Pyruvate decarboxylase (RHTO_00098) in Rhodotorula toruloides

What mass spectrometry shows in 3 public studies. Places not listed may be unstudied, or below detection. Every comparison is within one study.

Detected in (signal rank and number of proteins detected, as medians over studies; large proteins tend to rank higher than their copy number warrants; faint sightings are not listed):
cultured cells — no. 750 of 2800 (3 studies, 280 to 1300)

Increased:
120 h stationary phase vs 48 h exponential phase [Rhodotorula toruloides cells grown on xylose in batch bioreactors]: 1.6× (n=3)
168 h late stationary phase vs 48 h exponential phase [Rhodotorula toruloides cells grown on xylose in batch bioreactors]: 1.6× (n=3)